TG 18:3_40:3

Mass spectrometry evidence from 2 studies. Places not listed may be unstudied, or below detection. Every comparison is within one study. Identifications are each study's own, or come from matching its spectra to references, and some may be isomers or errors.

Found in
- liver (Mus musculus)	1 study
- liver tumor (Mus musculus)	1 study

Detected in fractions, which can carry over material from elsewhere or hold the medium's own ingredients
- SH-SY5Y cells, endolysosomes (Homo sapiens)	1 study

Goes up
- high fat diet vs control diet, both PBS injected [liver of adult male C57BL/6N mice]: 4.3-fold (n=4)